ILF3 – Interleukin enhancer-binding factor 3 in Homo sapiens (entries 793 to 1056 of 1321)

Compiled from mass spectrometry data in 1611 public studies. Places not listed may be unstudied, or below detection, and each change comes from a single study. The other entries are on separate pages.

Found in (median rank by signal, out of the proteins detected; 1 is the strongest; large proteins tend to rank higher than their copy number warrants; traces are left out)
- heart left ventricle — rank 910 of 4300 (4 studies, 700 to 1100)
- lymph node perfusate — rank 540 of 1500 (1 study)
- hepatocytes — rank 830 of 3500 (7 studies, 710 to 1500)
- middle temporal gyrus — rank 800 of 3200 (1 study)
- proximal colon — rank 550 of 1600 (1 study)
- HMEC-1 cells — rank 820 of 3300 (1 study)
- meninges — rank 750 of 2800 (2 studies, 620 to 880)
- Purkinje cells — rank 830 of 3400 (1 study)
- left ventricle — rank 1000 of 5000 (5 studies, 820 to 1600)
- thyroid — rank 630 of 1900 (3 studies, 270 to 880)
- aortic valve — rank 890 of 3800 (1 study)
- low-grade serous ovarian cancer cells — rank 840 of 3400 (1 study)
- colon goblet cells — rank 1200 of 6800 (1 study)
- sensorimotor cortex — rank 820 of 3200 (1 study)
- pancreatic stroma — rank 650 of 2000 (1 study)
- CA1 region of hippocampus — rank 1100 of 5300 (1 study)
- bone marrow-derived mesenchymal stromal cells — rank 370 of 650 (1 study)
- esophageal epithelium — rank 730 of 2500 (1 study)
- alveolar type 2 epithelial cells — rank 760 of 2600 (1 study)
- carotid atherosclerotic plaque — rank 820 of 3000 (2 studies, 590 to 1000)
- Huh7 cells (Homo sapiens with Poliovirus) — rank 630 of 1800 (1 study)
- skull — rank 990 of 4200 (2 studies, 780 to 1200)
- cerebellar white matter — rank 460 of 890 (1 study)
- subplate — rank 440 of 830 (1 study)
- interventricular septum — rank 1100 of 5400 (1 study)
- MKN45 cells — rank 780 of 2400 (1 study)
- entorhinal cortex — rank 1100 of 4800 (1 study)
- terminal ileum — rank 620 of 1500 (1 study)
- dental pulp — rank 480 of 870 (1 study)
- thrombus — rank 790 of 2300 (1 study)
- femoral artery — rank 1000 of 3600 (1 study)
- subcutaneous adipose tissue — rank 930 of 3100 (4 studies, 660 to 1400)
- heart — rank 1100 of 4200 (3 studies, 330 to 1500)
- Huh-7 Lunet cells — rank 880 of 2700 (1 study)
- HFE145 cells — rank 840 of 2400 (1 study)
- gastric tumor tissue — rank 680 of 1500 (1 study)
- hepatocyte spheroids — rank 1000 of 3200 (3 studies, 970 to 1100)
- right atrial appendage — rank 1100 of 3900 (1 study)
- hepatocyte-like cells — rank 1000 of 3300 (1 study)
- HCC1937 cells — rank 1200 of 4100 (1 study)
- occipital cortex — rank 1100 of 3800 (1 study)
- saliva — rank 520 of 790 (1 study)
- infrarenal aorta — rank 900 of 2300 (1 study)
- amnion — rank 850 of 2100 (1 study)
- prostate tumor orthograft (Homo sapiens with Mus musculus) — rank 1000 of 3000 (1 study)
- gingival crevicular fluid (Homo sapiens with microbial community) — rank 920 of 2500 (1 study)
- bronchoalveolar lavage fluid — rank 840 of 2000 (3 studies, 500 to 2300)
- alveoli — rank 710 of 1400 (1 study)
- SNU-475 cells — rank 610 of 1000 (1 study)
- follicular fluid — rank 600 of 980 (1 study)
- brainstem — rank 1200 of 4000 (1 study)
- dorsal subventricular zone — rank 540 of 770 (1 study)
- drain fluid — rank 740 of 1500 (1 study)
- carotid artery — rank 900 of 2200 (1 study)
- duodenum — rank 710 of 1300 (2 studies, 660 to 760)
- mural thrombus — rank 840 of 1700 (1 study)
- NUGC-4 cells — rank 970 of 2300 (1 study)
- white matter — rank 1100 of 3100 (4 studies, 740 to 1500)
- intestine — rank 1000 of 2400 (2 studies, 540 to 1500)
- dermal interstitial fluid — rank 740 of 1300 (1 study)
- motor cortex — rank 1200 of 3000 (1 study)
- temporal cortex — rank 1500 of 4800 (2 studies, 1200 to 1700)
- soleus muscle — rank 1400 of 4700 (2 studies, 1200 to 1700)
- substantia nigra — rank 1500 of 5200 (1 study)
- anus — rank 1100 of 2600 (1 study)
- trigeminal ganglion — rank 1100 of 2300 (1 study)
- medulla oblongata — rank 1200 of 2900 (1 study)
- nasal secretions — rank 870 of 1400 (1 study)
- temporal lobe — rank 1400 of 3800 (1 study)
- HepaRG cells — rank 1100 of 2200 (3 studies, 290 to 1400)
- parietal cortex — rank 1500 of 3700 (1 study)
- surgical drain fluid — rank 1000 of 1700 (1 study)
- intervertebral disc (Homo sapiens with Mycobacterium tuberculosis) — rank 910 of 1400 (1 study)
- seminal vesicle — rank 1100 of 1800 (1 study)
- vertebra bone marrow — rank 1800 of 5400 (1 study)
- tear fluid — rank 1400 of 3200 (2 studies, 1000 to 1800)
- gastric tumor stroma — rank 1000 of 1500 (1 study)
- appendix — rank 1100 of 2000 (1 study)
- ocular surface — rank 1000 of 1600 (1 study)
- myocardium — rank 1400 of 2800 (1 study)
- skeletal muscle — rank 1500 of 2800 (10 studies, middle half 1200 to 1800)
- bile — rank 1300 of 2000 (2 studies, 1200 to 1300)
- 2-cell embryo — rank 2400 of 6100 (1 study)
- temporal artery — rank 2100 of 4200 (1 study)
- sputum — rank 1800 of 2600 (1 study)
- occipital artery — rank 2500 of 4200 (1 study)
- germinal vesicle oocytes — rank 3700 of 6000 (1 study)

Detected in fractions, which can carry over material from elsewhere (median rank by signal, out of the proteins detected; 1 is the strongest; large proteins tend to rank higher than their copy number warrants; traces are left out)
- HEK293 cells, exported nanoparticle-condensate complexes — rank 8 of 2500 (1 study)
- HAP1 cells, nucleus — rank 17 of 2400 (1 study)
- RPE1 cells, chromatin — rank 24 of 4600 (1 study)
- fibroblasts, nucleus (Homo sapiens with Murine respirovirus) — rank 43 of 6600 (1 study)
- HEK293 cells, chromatin — rank 36 of 4500 (1 study)
- fibroblasts, nucleus — rank 45 of 6600 (1 study)
- U2OS cells, chromatin — rank 34 of 3600 (2 studies, 33 to 36)
- HEK293F cells, nucleus — rank 44 of 5100 (1 study)
- kidney organoids, extracellular matrix — rank 37 of 3500 (1 study)
- foreskin fibroblasts, nucleus — rank 42 of 4500 (1 study)
- REH cells, nucleus — rank 24 of 1400 (1 study)
- HEK293 cells, Sarkosyl-soluble fraction — rank 42 of 3300 (1 study)
- Jurkat cells, nucleus — rank 32 of 1900 (1 study)
- HCT116 cells, nucleoli — rank 23 of 970 (1 study)
- kidney organoids, cellular fraction — rank 51 of 4100 (1 study)
- KBM-7 cells, chromatin — rank 46 of 3200 (1 study)
- HEK293T cells, microsomes — rank 68 of 6400 (1 study)
- KU812 cells, RNA-binding proteome — rank 33 of 1400 (1 study)
- 786-O cells, extracellular vesicles — rank 25 of 690 (1 study)
- RPE1 cells, DNA-protein cross-links — rank 47 of 2200 (1 study)
- HCT116 cells, nucleus — rank 57 of 3100 (4 studies, 14 to 78)
- HEK293 cells, nucleus — rank 44 of 1200 (1 study)
- BEAS-2B cells, nucleus — rank 76 of 3600 (1 study)
- MDA-MB-468 cells, culture medium — rank 69 of 2400 (1 study)
- MIA PaCa-2 cells, membranes — rank 74 of 2300 (1 study)
- LS1034 cells, culture medium — rank 130 of 5700 (1 study)
- pancreatic cancer cells, culture medium — rank 61 of 1300 (1 study)
- rhabdomyosarcoma cells, membranes — rank 110 of 4500 (1 study)
- HEK293F cells, sucrose cushion pellet — rank 82 of 2000 (1 study)
- pancreatic cancer stem cells, culture medium — rank 69 of 1400 (1 study)
- SW1353 cells, ribosomes — rank 36 of 360 (1 study)
- fetal cortex cerebroids, cellular CHAPS-soluble fraction — rank 100 of 2700 (1 study)
- MDA-MB-231 cells, nucleus — rank 130 of 4600 (1 study)
- H1299 cells, nuclear inclusions — rank 110 of 3300 (1 study)
- engineered vascular tissue, ECM-enriched extract (guanidine) — rank 180 of 7800 (1 study)
- U2OS cells, microtubule-enriched residue — rank 110 of 2800 (1 study)
- coronary artery endothelial cells, nucleus — rank 72 of 1200 (1 study)
- MEG-01 cells, secretome — rank 110 of 2300 (1 study)
- glioblastoma cells, mitochondria-associated membranes — rank 190 of 7500 (1 study)
- spinal microtissues, culture medium — rank 64 of 830 (1 study)
- breast cancer bone metastatic cells, Dact1 condensates — rank 73 of 1100 (1 study)
- HEK293 cells, nucleoplasm — rank 140 of 3700 (2 studies, 68 to 210)
- SU-DHL-5 cells, chromatin — rank 130 of 3400 (1 study)
- Huh7 cells, nucleus — rank 150 of 4200 (1 study)
- HEK293 cells, culture medium — rank 100 of 1900 (2 studies, 88 to 110)
- trophectoderm stem cells, nanovesicles — rank 110 of 2100 (1 study)
- HNSCC cell lines, culture medium — rank 140 of 3000 (1 study)
- NCI-H358 tumoroids, extracellular matrix extract — rank 130 of 2500 (1 study)
- H1975 cells, culture medium — rank 89 of 1200 (1 study)
- iPSC-derived motor neurons, synaptosomes — rank 150 of 3300 (1 study)
- MDA-MB-231 cells, culture medium — rank 130 of 2300 (4 studies, 85 to 310)
- IMR-90 cells, insoluble fraction — rank 220 of 7300 (1 study)
- iPSC-derived cardiac fibroblast matrix, decellularized extracellular matrix — rank 200 of 5700 (1 study)
- naive pluripotent stem cells, chromatin — rank 200 of 5600 (1 study)
- MDS-L cells, nucleus — rank 130 of 2400 (1 study)
- PNT2 cells, membranes — rank 150 of 3000 (1 study)
- engineered vascular tissue, soluble extract — rank 250 of 8100 (1 study)
- KG-1a cells, SMA-resistant membranes — rank 140 of 2700 (1 study)
- pancreatic cancer cell lines, nucleus — rank 150 of 2800 (1 study)
- keratinocytes, integrin adhesion complexes — rank 110 of 1500 (1 study)
- BLaER1 cells, chromatin — rank 200 of 4800 (1 study)
- K562 cells, NP-40-soluble fraction — rank 220 of 5400 (1 study)
- Huh7 cells, polysomes (Homo sapiens with Zika virus) — rank 94 of 960 (1 study)
- Huh7 cells, polysomes (Homo sapiens with Poliovirus) — rank 98 of 990 (1 study)
- Huh7 cells, polysomes — rank 98 of 990 (1 study)
- HUVEC, culture medium — rank 170 of 3100 (1 study)
- NCI-H2081 cells, culture medium — rank 120 of 1400 (1 study)
- Huh7 cells, polysomes (Homo sapiens with Dengue virus) — rank 94 of 880 (1 study)
- fetal cortex cerebroids, soluble ECM fraction — rank 170 of 2800 (1 study)
- OE21 cells, culture medium — rank 110 of 1200 (1 study)
- SUIT-2 cells, culture medium — rank 140 of 1900 (1 study)
- glioblastoma cells, culture medium — rank 160 of 2300 (2 studies)
- H522 cells, culture medium — rank 120 of 1300 (1 study)
- SK-BR-3 cells, membranes — rank 170 of 2500 (1 study)
- Kelly cells, culture medium — rank 92 of 690 (1 study)
- fibroblasts, ribosomes — rank 71 of 400 (1 study)
- HEK293T cells, FUS droplets — rank 170 of 2400 (1 study)
- 1411H cells, culture medium — rank 110 of 990 (1 study)
- U2OS cells, nucleus — rank 170 of 2300 (2 studies, 160 to 190)
- LoVo cells, culture medium — rank 160 of 2100 (1 study)
- PC-3 cells, membranes — rank 250 of 4600 (1 study)
- NCCIT cells, membranes — rank 210 of 3400 (1 study)
- LNCaP cells, extracellular vesicles — rank 230 of 3800 (1 study)
- HCT116 cells, culture medium — rank 190 of 2400 (2 studies, 160 to 220)
- MIA PaCa-2 cells, culture medium — rank 190 of 2600 (2 studies, 180 to 210)
- fibroblasts, organelles — rank 310 of 6700 (1 study)
- K562 cells, lysosomal insoluble fraction — rank 230 of 3600 (1 study)
- MCF-7 cells, extracellular vesicles — rank 190 of 2300 (2 studies, 150 to 220)
- HCT116 cells, cytoplasm — rank 210 of 3000 (2 studies, 150 to 270)
- DiFi cells, supermeres — rank 130 of 1100 (2 studies, 99 to 160)
- NB-19 cells, culture medium — rank 110 of 750 (1 study)
- prostate cancer cells, culture medium — rank 240 of 3600 (2 studies, 130 to 340)
- HEK293 cells, polysome fractions 11-20 — rank 190 of 2300 (1 study)
- LoVo cells, extracellular vesicles — rank 180 of 2000 (1 study)
- RKO cells, culture medium — rank 190 of 2200 (1 study)
- HS-5 cells, culture medium — rank 180 of 1900 (1 study)
- myotubes, culture medium — rank 210 of 2500 (1 study)
- HIPEC cells, extracellular vesicles — rank 200 of 2200 (1 study)
- breast cancer cell lines, culture medium — rank 160 of 1500 (1 study)
- KM12L4a cells, culture medium — rank 220 of 2700 (1 study)
- H1703 cells, culture medium — rank 140 of 1100 (1 study)
- NCI-H358 cells in decellularized lung scaffold, extracellular matrix extract (Homo sapiens with Rattus norvegicus) — rank 230 of 3000 (1 study)
- HEK293T cells, polyG inclusions — rank 100 of 520 (1 study)
- pancreatic ductal adenocarcinoma cells, secretome — rank 250 of 3100 (1 study)
- MCF7 cells, nucleus — rank 140 of 980 (1 study)
- HIPEC cells, extracellular vesicles (Homo sapiens with Human betaherpesvirus 5) — rank 220 of 2300 (1 study)
- iPSC-derived cortical neurons, insoluble fraction — rank 260 of 3200 (1 study)
- HBEC3-KT cells, culture medium — rank 99 of 460 (1 study)
- mammary epithelial cells, ribosomes — rank 140 of 880 (1 study)
- HCT116 cells, membranes — rank 260 of 3100 (2 studies, 160 to 360)
- SW480 cells, culture medium — rank 290 of 3700 (2 studies, 270 to 310)
- adipocytes, mitochondria — rank 220 of 2000 (1 study)
- iPSC-derived astrocytes, culture medium — rank 270 of 3100 (1 study)
- fetal cortex cerebroids, insoluble extracellular matrix fraction — rank 250 of 2500 (1 study)
- dental pulp stem cells, culture medium — rank 240 of 2300 (1 study)
- AC16 cells, extracellular vesicles — rank 230 of 2000 (1 study)
- H69AR cells, membranes — rank 150 of 830 (1 study)
- NGP cells, plasma membrane — rank 380 of 5500 (1 study)
- PC-3 cells, extracellular vesicles — rank 310 of 3600 (1 study)
- COLO 205 cells, culture medium — rank 250 of 2200 (1 study)
- LN-308 cells, culture medium — rank 170 of 1100 (1 study)
- fibroblasts, organelles (Homo sapiens with Murine respirovirus) — rank 440 of 6700 (1 study)
- SW1573 cells, culture medium — rank 170 of 970 (1 study)
- U937 cells, culture medium — rank 250 of 2100 (1 study)
- K562 cells, lysosomes — rank 330 of 3700 (1 study)
- brain microvessels, microvessels — rank 220 of 1600 (1 study)
- brain microvascular endothelial cells, extracellular vesicles — rank 210 of 1500 (3 studies, 62 to 420)
- MOLM-13 cells, mitochondria — rank 260 of 2100 (1 study)
- 3D bone model, culture medium — rank 270 of 2300 (1 study)
- HEK293T cells, extracellular vesicles — rank 280 of 2300 (4 studies, 130 to 710)
- MDA-MB-231 cells, sheddome supernatant — rank 260 of 2100 (1 study)
- induced pluripotent stem cells, culture medium — rank 230 of 1600 (1 study)
- HEK293F cells, cytosol — rank 310 of 2900 (1 study)
- frontal cortex, sarkosyl-insoluble fraction — rank 160 of 720 (1 study)
- HaCaT cells, culture medium — rank 200 of 1200 (2 studies, 190 to 220)
- umbilical vein endothelial cells, mitochondria — rank 320 of 2900 (1 study)
- H2228 cells, culture medium — rank 220 of 1300 (1 study)
- HCC4018 cells, culture medium — rank 230 of 1500 (1 study)
- BJ fibroblasts, protein aggregates — rank 230 of 1500 (1 study)
- endothelial cells, soluble fraction — rank 140 of 530 (1 study)
- WI-26 fibroblasts, culture medium — rank 270 of 2000 (1 study)
- A549 cells, nucleus — rank 240 of 1500 (1 study)
- cerebral cortex, microvessels — rank 480 of 6100 (1 study)
- HL-60 cells, SMA-resistant membranes — rank 230 of 1400 (1 study)
- HBEC34-KT cells, culture medium — rank 230 of 1400 (1 study)
- H1650 cells, culture medium — rank 170 of 730 (1 study)
- HEK293 cells, soluble fraction — rank 420 of 4300 (1 study)
- HL-60 cells, nucleus — rank 260 of 1600 (2 studies, 11 to 510)
- Caco-2 cells, culture medium — rank 300 of 2100 (2 studies, 150 to 450)
- stem cells from human exfoliated deciduous teeth, culture medium — rank 310 of 2100 (1 study)
- tumoroids, culture medium — rank 190 of 760 (1 study)
- HEK293 cells, cytosol — rank 320 of 2200 (2 studies, 130 to 500)
- 16HBE14o- cells, extracellular vesicles — rank 200 of 830 (1 study)
- HEK293F cells, cytoplasm — rank 520 of 5700 (1 study)
- A549 cells, culture medium — rank 370 of 2900 (2 studies, 160 to 570)
- RS4;11 cells, cell surface — rank 360 of 2600 (1 study)
- iPSC-derived cardiomyocytes, culture medium — rank 270 of 1500 (1 study)
- Ewing sarcoma xenograft tumors, plasma membrane (Homo sapiens with Mus musculus) — rank 300 of 1800 (1 study)
- JEG-3 cells, extracellular vesicles (Homo sapiens with Zika virus) — rank 290 of 1600 (1 study)
- aorta, heparin cation exchange peak — rank 310 of 1900 (1 study)
- SW480 cells, extracellular vesicles — rank 320 of 2000 (1 study)
- HEK293F cells, microsomes — rank 430 of 3500 (1 study)
- bone marrow mesenchymal stromal cells, culture medium — rank 320 of 1900 (1 study)
- Expi293F cells, extracellular vesicles — rank 400 of 2900 (1 study)
- Man-13 embryonic stem cells, culture medium — rank 360 of 2300 (1 study)
- trophectoderm stem cells, cell surface — rank 240 of 1000 (1 study)
- HT-29 cells, culture medium — rank 350 of 2200 (1 study)
- A431 cells, culture medium — rank 250 of 1100 (1 study)
- HCT116 cells, extracellular vesicles — rank 320 of 1800 (1 study)
- HT-29 cells, extracellular vesicles — rank 370 of 2300 (1 study)
- colorectal cancer organoids, culture medium — rank 460 of 3700 (1 study)
- H3255 cells, culture medium — rank 220 of 840 (1 study)
- skin, cellular extract — rank 300 of 1500 (1 study)
- pancreatic stellate cells, culture medium — rank 360 of 2100 (1 study)
- HD-MB03 cells, nucleus — rank 370 of 2200 (1 study)
- SH-SY5Y cells, plasma membrane — rank 550 of 4600 (1 study)
- MHCCLM3 cells, extracellular vesicles — rank 310 of 1500 (1 study)